== Escherichia coli yehR, Uncharacterized lipoprotein YehR [P33354] ==

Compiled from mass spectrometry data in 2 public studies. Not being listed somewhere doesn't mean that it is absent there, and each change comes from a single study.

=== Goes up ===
- Escherichia coli BW25113 cells grown in Mueller Hinton broth, exponential phase; tolC ybjP double deletion vs wild type, exponential phase: 2.5x (n=3)

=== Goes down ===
- Escherichia coli K-12 MG1655 cultures; lon E240K suppressor vs rnpA49 parent, both at 30 C: 2.5x (n=2)
- Escherichia coli K-12 MG1655 cultures; lon E240K suppressor vs rnpA49 parent, both at 40 C: 1.6x (n=2)
- Escherichia coli K-12 MG1655 cultures; 5x rnpA49 amplification vs rnpA49 parent, both at 30 C: 1.9x (n=2)
- Escherichia coli K-12 MG1655 cultures; 5x rnpA49 amplification vs rnpA49 parent, both at 40 C: 1.7x (n=2)